Homo sapiens THRSP (Thyroid hormone-inducible hepatic protein)

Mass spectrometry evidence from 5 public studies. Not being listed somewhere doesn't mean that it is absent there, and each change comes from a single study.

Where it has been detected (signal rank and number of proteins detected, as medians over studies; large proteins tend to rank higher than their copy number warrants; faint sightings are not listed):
* adipocytes  #1100 of 3000 (1 study)
* cultured adipocytes  #2800 of 6000 (1 study)
* liver  #3700 of 5700 (2 studies, 2700 to 4700)

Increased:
* in vitro differentiated human SGBS adipocytes; rosiglitazone vs DMSO (8 days): 2.7-fold (n=3)
* in vitro differentiated human SGBS adipocytes; 10 µM TBBPS vs DMSO (8 days): 3.5-fold (n=4)
* in vitro differentiated human SGBS adipocytes; 10 µM TCBPS vs DMSO (8 days): 3-fold (n=4)

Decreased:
* liver tissue of adults; autoimmune hepatitis vs metabolic dysfunction-associated steatotic liver disease: 1.7-fold (n=15)
* in vitro differentiated human SGBS adipocytes; 10 µM TBBPA vs DMSO (4 days): 3.7-fold (n=4)
* in vitro differentiated human SGBS adipocytes; 10 µM TCBPA vs DMSO (4 days): 3.2-fold (n=4)
* in vitro differentiated human SGBS adipocytes; 10 µM TBBPA vs DMSO (8 days): 7.3-fold (n=4)
* in vitro differentiated human SGBS adipocytes; 10 µM TCBPA vs DMSO (8 days): 5.2-fold (n=4)